**Bop1, Ribosome biogenesis protein BOP1 in Rattus norvegicus**

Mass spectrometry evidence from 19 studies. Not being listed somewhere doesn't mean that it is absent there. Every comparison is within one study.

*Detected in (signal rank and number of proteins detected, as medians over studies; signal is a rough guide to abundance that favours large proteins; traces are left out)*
  heart primordium: no. 1100 of 7200 (1 study)
  primitive heart tube: no. 1600 of 7100 (1 study)
  bone marrow mesenchymal stromal cells: no. 1800 of 7300 (1 study)
  RCS cells: no. 1200 of 3400 (1 study)
  INS-1 832/13 cells: no. 1300 of 3200 (1 study)
  INS-1 cells: no. 1700 of 5000 (1 study)
  astrocytes: no. 1500 of 3700 (1 study)
  R28 cells: no. 1800 of 4200 (1 study)
  oligodendrocyte precursor cells: no. 1900 of 3400 (1 study)
  liver: no. 2200 of 4600 (3 studies, 1600 to 3900)
  PC12 cells: no. 2300 of 3700 (2 studies)
  NR8383 cells: no. 3000 of 6000 (1 study)
  thymus: no. 2600 of 3800 (1 study)
  atrial cardiomyocytes: no. 2900 of 4400 (1 study)
  cultured neuronal cells: no. 4100 of 6300 (1 study)
  INS-1E cells: no. 6500 of 10000 (1 study)

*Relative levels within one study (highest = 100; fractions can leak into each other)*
  fractions of INS-1E cells: nucleus 100, whole 22, cytoplasm 18, membranes 18

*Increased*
  Tbx18 transduction vs GFP transduction — neonatal rat ventricular myocytes in culture — 1.6x (n=5)

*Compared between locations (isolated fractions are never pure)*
  nucleus vs total lysate — Rattus norvegicus INS-1E cells — 4.2x higher (n=3)